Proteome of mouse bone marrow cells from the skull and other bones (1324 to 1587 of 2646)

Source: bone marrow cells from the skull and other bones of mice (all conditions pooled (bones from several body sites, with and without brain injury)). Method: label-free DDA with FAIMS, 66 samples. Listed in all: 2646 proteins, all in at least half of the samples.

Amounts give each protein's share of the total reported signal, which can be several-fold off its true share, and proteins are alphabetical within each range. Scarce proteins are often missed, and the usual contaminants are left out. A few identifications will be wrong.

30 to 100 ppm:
- Abcb10 – ATP-binding cassette sub-family B member 10, mitochondrial
- Abcf1 – ATP-binding cassette sub-family F member 1
- Abcf2 – ATP-binding cassette sub-family F member 2
- Abhd12 – Lysophosphatidylserine lipase ABHD12
- Abi1 – Abl interactor 1
- Abr – Active breakpoint cluster region-related protein
- Acat2 – Acetyl-CoA acetyltransferase, cytosolic
- Acot7 – Cytosolic acyl coenzyme A thioester hydrolase
- Actr1a – Alpha-centractin
- Acyp1 – Acylphosphatase-1
- Adprh – ADP-ribosylhydrolase ARH1
- Adss2 – Adenylosuccinate synthetase isozyme 2
- Afg3l2 – Mitochondrial inner membrane m-AAA protease component AFG3L2
- Ago2 – Protein argonaute-2
- Aimp2 – Aminoacyl tRNA synthase complex-interacting multifunctional protein 2
- Akap8 – A-kinase anchor protein 8
- Akr7a2 – Aflatoxin B1 aldehyde reductase member 2
- Aldh16a1 – Aldehyde dehydrogenase family 16 member A1
- Aldh4a1 – Delta-1-pyrroline-5-carboxylate dehydrogenase, mitochondrial
- Aldh9a1 – 4-trimethylaminobutyraldehyde dehydrogenase
- Anp32e – Acidic leucine-rich nuclear phosphoprotein 32 family member E
- Anxa4 – Annexin A4
- Ap3b1 – AP-3 complex subunit beta-1
- Ap3d1 – AP-3 complex subunit delta-1
- Ap3m1 – AP-3 complex subunit mu-1
- Apool – MICOS complex subunit Mic27
- Arf5 – ADP-ribosylation factor 5
- Arf6 – ADP-ribosylation factor 6
- Arhgap25 – Rho GTPase-activating protein 25
- Arhgap45 – Rho GTPase-activating protein 45
- Arhgef6 – Rho guanine nucleotide exchange factor 6
- Arid1a – AT-rich interactive domain-containing protein 1A
- Arih1 – E3 ubiquitin-protein ligase ARIH1
- Armt1 – Damage-control phosphatase ARMT1
- Asap1 – Arf-GAP with SH3 domain, ANK repeat and PH domain-containing protein 1
- Asns – Asparagine synthetase [glutamine-hydrolyzing]
- Atp5mk – ATP synthase F(0) complex subunit k, mitochondrial
- Atxn10 – Ataxin-10
- Atxn2l – Ataxin-2-like protein
- Bag6 – Large proline-rich protein BAG6
- Baz1a – Bromodomain adjacent to zinc finger domain protein 1A
- Bdh1 – D-beta-hydroxybutyrate dehydrogenase, mitochondrial
- Brd4 – Bromodomain-containing protein 4
- Bri3bp – BRI3-binding protein
- Brk1 – Protein BRICK1
- Capn2 – Calpain-2 catalytic subunit
- Casp8 – Caspase-8
- Cbl – E3 ubiquitin-protein ligase CBL
- Cd48 – CD48 antigen
- Cdc5l – Cell division cycle 5-like protein
- Cdh13 – Cadherin-13
- Cdv3 – Protein CDV3
- Chchd6 – MICOS complex subunit Mic25
- Cherp – Calcium homeostasis endoplasmic reticulum protein
- Ckap5 – Cytoskeleton-associated protein 5
- Clip1 – CAP-Gly domain-containing linker protein 1
- Cmpk2 – UMP-CMP kinase 2, mitochondrial
- Col12a1 – Collagen alpha-1(XII) chain
- Comp – Cartilage oligomeric matrix protein
- Cops4 – COP9 signalosome complex subunit 4
- Cops6 – COP9 signalosome complex subunit 6
- Cpt1a – Carnitine O-palmitoyltransferase 1, liver isoform
- Daglb – Diacylglycerol lipase-beta
- Dap3 – Small ribosomal subunit protein mS29
- Dcn – Decorin
- Dcps – m7GpppX diphosphatase
- Ddi2 – Protein DDI1 homolog 2
- Ddx39a – ATP-dependent RNA helicase DDX39A
- Dhrs1 – Dehydrogenase/reductase SDR family member 1
- Dhrs11 – Dehydrogenase/reductase SDR family member 11
- Dhrs4 – Dehydrogenase/reductase SDR family member 4
- Dnajc13 – DnaJ heat shock protein family (Hsp40) member C13
- Dnajc5 – DnaJ homolog subfamily C member 5
- Dnm3 – Dynamin-3
- Dock10 – Dedicator of cytokinesis protein 10
- Dok3 – Docking protein 3
- Dync1li1 – Cytoplasmic dynein 1 light intermediate chain 1
- Edf1 – Endothelial differentiation-related factor 1
- Eif3d – Eukaryotic translation initiation factor 3 subunit D
- Eif3m – Eukaryotic translation initiation factor 3 subunit M
- Eif4g2 – Eukaryotic translation initiation factor 4 gamma 2
- Eif4h – Eukaryotic translation initiation factor 4H
- Eif6 – Eukaryotic translation initiation factor 6
- Emb – Embigin
- Emc8 – ER membrane protein complex subunit 8
- Eml2 – Echinoderm microtubule-associated protein-like 2
- Eml4 – Echinoderm microtubule-associated protein-like 4
- Epb41l2 – Band 4.1-like protein 2
- Ephx1 – Epoxide hydrolase 1
- Ermp1 – Endoplasmic reticulum metallopeptidase 1
- Esyt2 – Extended synaptotagmin-2
- Etf1 – Eukaryotic peptide chain release factor subunit 1
- Fam162a – Protein FAM162A
- Farsa – Phenylalanine--tRNA ligase alpha subunit
- Fdxr – NADPH:adrenodoxin oxidoreductase, mitochondrial
- Fgd3 – FYVE, RhoGEF and PH domain-containing protein 3
- Fkbp2 – Peptidyl-prolyl cis-trans isomerase FKBP2
- Flii – Protein flightless-1 homolog
- Fmo5 – Flavin-containing monooxygenase 5
- Fnbp1 – Formin-binding protein 1
- Gclc – Glutamate--cysteine ligase catalytic subunit
- Gcn1 – Stalled ribosome sensor GCN1
- Gid8 – Glucose-induced degradation protein 8 homolog
- Glb1 – Beta-galactosidase
- Gmip – GEM-interacting protein
- Gnai3 – Guanine nucleotide-binding protein G(i) subunit alpha-3
- Gng12 – Guanine nucleotide-binding protein G(I)/G(S)/G(O) subunit gamma-12
- Golgb1 – Golgin B1
- Grhpr – Glyoxylate reductase/hydroxypyruvate reductase
- H2-Aa – H-2 class II histocompatibility antigen, A-U alpha chain
- Hat1 – Histone acetyltransferase type B catalytic subunit
- Hspb1 – Heat shock protein beta-1
- Huwe1 – E3 ubiquitin-protein ligase HUWE1
- Hvcn1 – Voltage-gated hydrogen channel 1
- Ighm – Immunoglobulin heavy constant mu
- Isyna1 – Inositol-3-phosphate synthase 1
- Jpt2 – Jupiter microtubule associated homolog 2
- Kif5c – Kinesin heavy chain isoform 5C
- Kpna3 – Importin subunit alpha-4
- Larp1 – La-related protein 1
- Lgals9 – Galectin-9
- Lin7c – Protein lin-7 homolog C
- Lrrc47 – Leucine-rich repeat-containing protein 47
- Macf1 – Microtubule-actin cross-linking factor 1, isoforms 1/2/3/4
- Macrod1 – ADP-ribose glycohydrolase MACROD1
- Magohb/Magoh – Protein mago nashi homolog 2
- Map2k1 – Dual specificity mitogen-activated protein kinase kinase 1
- Map2k4 – Dual specificity mitogen-activated protein kinase kinase 4
- Mapkapk2 – MAP kinase-activated protein kinase 2
- Marcks – Myristoylated alanine-rich C-kinase substrate
- Mcemp1 – Mast cell-expressed membrane protein 1
- Mecp2 – Methyl-CpG-binding protein 2
- Metap1 – Methionine aminopeptidase 1
- Mical1 – [F-actin]-monooxygenase MICAL1
- Mmut – Methylmalonyl-CoA mutase, mitochondrial
- Mri1 – Methylthioribose-1-phosphate isomerase
- Mtatp8 – ATP synthase F(0) complex subunit 8
- Myg1 – MYG1 exonuclease
- Myl6b – Myosin light chain 6B
- Myot – Myotilin
- Naa10 – N-alpha-acetyltransferase 10
- Naa15 – N-alpha-acetyltransferase 15, NatA auxiliary subunit
- Nadk2 – NAD kinase 2, mitochondrial
- Naxd – ATP-dependent (S)-NAD(P)H-hydrate dehydratase
- Ncaph – Condensin complex subunit 2
- Nceh1 – Neutral cholesterol ester hydrolase 1
- Nckap1l – Nck-associated protein 1-like
- Ncln – BOS complex subunit NCLN
- Ndufa5 – NADH dehydrogenase [ubiquinone] 1 alpha subcomplex subunit 5
- Ndufa7 – NADH dehydrogenase [ubiquinone] 1 alpha subcomplex subunit 7
- Ndufb11 – NADH dehydrogenase [ubiquinone] 1 beta subcomplex subunit 11, mitochondrial
- Ndufb8 – NADH dehydrogenase [ubiquinone] 1 beta subcomplex subunit 8, mitochondrial
- Nipsnap3b – Protein NipSnap homolog 3B
- Nmes1 – Normal mucosa of esophagus-specific gene 1 protein
- Nmt1 – Glycylpeptide N-tetradecanoyltransferase 1
- Nomo1 – BOS complex subunit NOMO1
- Nsun2 – RNA cytosine C(5)-methyltransferase NSUN2
- Nudt21 – Cleavage and polyadenylation specificity factor subunit 5
- Nup50 – Nuclear pore complex protein Nup50
- Nup54 – Nuclear pore complex protein Nup54
- Nutf2 – Nuclear transport factor 2
- Ociad1 – OCIA domain-containing protein 1
- P10404 – MLV-related proviral Env polyprotein
- Pabpn1 – Polyadenylate-binding protein 2
- Pafah1b3 – Platelet-activating factor acetylhydrolase IB subunit alpha1
- Pbrm1 – Protein polybromo-1
- Pccb – Propionyl-CoA carboxylase beta chain, mitochondrial
- Pdcd10 – Programmed cell death protein 10
- Pdhx – Pyruvate dehydrogenase protein X component, mitochondrial
- Pdp1 – [Pyruvate dehydrogenase [acetyl-transferring]]-phosphatase 1, mitochondrial
- Pgrmc2 – Membrane-associated progesterone receptor component 2
- Phf5a – PHD finger-like domain-containing protein 5A
- Picalm – Phosphatidylinositol-binding clathrin assembly protein
- Pin1 – Peptidyl-prolyl cis-trans isomerase NIMA-interacting 1
- Pitpnb – Phosphatidylinositol transfer protein beta isoform
- Plaa – Phospholipase A-2-activating protein
- Plcb2 – 1-phosphatidylinositol 4,5-bisphosphate phosphodiesterase beta-2
- Plrg1 – Pleiotropic regulator 1
- Plxnb2 – Plexin-B2
- Pmpca – Mitochondrial-processing peptidase subunit alpha
- Polr2a – DNA-directed RNA polymerase II subunit RPB1
- Ppif – Peptidyl-prolyl cis-trans isomerase F, mitochondrial
- Ppp1r2 – Protein phosphatase inhibitor 2
- Ppp6r1 – Serine/threonine-protein phosphatase 6 regulatory subunit 1
- Ppt1 – Palmitoyl-protein thioesterase 1
- Prkd2 – Serine/threonine-protein kinase D2
- Prpf6 – Pre-mRNA-processing factor 6
- Psmb7 – Proteasome subunit beta type-7
- Psmd10 – 26S proteasome non-ATPase regulatory subunit 10
- Psmd9 – 26S proteasome non-ATPase regulatory subunit 9
- Qsox1 – Sulfhydryl oxidase 1
- Rab18 – Ras-related protein Rab-18
- Rab31 – Ras-related protein Rab-31
- Rab8b – Ras-related protein Rab-8B
- Rad23b – UV excision repair protein RAD23 homolog B
- Ranbp3 – Ran-binding protein 3
- Rap1gds1 – Rap1 GTPase-GDP dissociation stimulator 1
- Rasgrp2 – RAS guanyl-releasing protein 2
- Rcn1 – Reticulocalbin-1
- Rcn3 – Reticulocalbin-3
- Ripk1 – Receptor-interacting serine/threonine-protein kinase 1
- Rpl13a – Large ribosomal subunit protein uL13
- Rpl23 – Large ribosomal subunit protein uL14
- Rpl32 – Large ribosomal subunit protein eL32
- Rpl35 – Large ribosomal subunit protein uL29
- Rpl35a – Large ribosomal subunit protein eL33
- Rprd1b – Regulation of nuclear pre-mRNA domain-containing protein 1B
- Rps26 – Small ribosomal subunit protein eS26
- Ryr1 – Ryanodine receptor 1
- Safb – Scaffold attachment factor B1
- Safb2 – Scaffold attachment factor B2
- Sarnp – SAP domain-containing ribonucleoprotein
- Sart1 – U4/U6.U5 tri-snRNP-associated protein 1
- Scrn3 – Secernin-3
- Sdf2l1 – Stromal cell-derived factor 2-like protein 1
- Sec13 – Protein SEC13 homolog
- Sec23b – Protein transport protein Sec23B
- Septin8 – Septin-8
- Sfxn3 – Sideroflexin-3
- Sgpl1 – Sphingosine-1-phosphate lyase 1
- Sgta – Small glutamine-rich tetratricopeptide repeat-containing protein alpha
- Sh3bgrl – Adapter Sh3bgrl
- Slc25a1 – Tricarboxylate transport protein, mitochondrial
- Smap1 – Stromal membrane-associated protein 1
- Smarca4 – SWI/SNF-related matrix-associated actin-dependent regulator of chromatin subfamily A member 4
- Smarce1 – SWI/SNF-related matrix-associated actin-dependent regulator of chromatin subfamily E member 1
- Snx27 – Sorting nexin-27
- Snx5 – Sorting nexin-5
- Specc1 – Cytospin-B
- Spn – Leukosialin
- Srp72 – Signal recognition particle subunit SRP72
- Stfa2 – Stefin-2
- Stim1 – Stromal interaction molecule 1
- Stk26 – Serine/threonine-protein kinase 26
- Sumo1 – Small ubiquitin-related modifier 1
- Supt16h – FACT complex subunit SPT16
- Tars1 – Threonine--tRNA ligase 1, cytoplasmic
- Tbl1xr1 – F-box-like/WD repeat-containing protein TBL1XR1
- Tcea1 – Transcription elongation factor A protein 1
- Tcn2 – Transcobalamin-2
- Tecr – Very-long-chain enoyl-CoA reductase
- Tfg – TFG protein
- Tgm2 – Protein-glutamine gamma-glutamyltransferase 2
- Thbs4 – Thrombospondin-4
- Thop1 – Thimet oligopeptidase
- Timm13 – Mitochondrial import inner membrane translocase subunit Tim13
- Tm9sf2 – Transmembrane 9 superfamily member 2
- Tmed7 – Transmembrane emp24 domain-containing protein 7
- Tmx1 – Thioredoxin-related transmembrane protein 1
- Tpm4 – Tropomyosin alpha-4 chain
- Txndc17 – Thioredoxin domain-containing protein 17
- Tyms – Thymidylate synthase
- Uba6 – Ubiquitin-like modifier-activating enzyme 6
- Ubap2l – Ubiquitin-associated protein 2-like
- Ube2v2 – Ubiquitin-conjugating enzyme E2 variant 2
- Uchl3 – Ubiquitin carboxyl-terminal hydrolase isozyme L3
- Vcpip1 – Deubiquitinating protein VCPIP1
- Vps26a – Vacuolar protein sorting-associated protein 26A
- Vwa5a – von Willebrand factor A domain-containing protein 5A
- Wars1 – Tryptophan--tRNA ligase, cytoplasmic
- Wnk1 – Serine/threonine-protein kinase WNK1
- Yars1 – Tyrosine--tRNA ligase, cytoplasmic
- Ywhah – 14-3-3 protein eta
- Znf830 – Zinc finger protein 830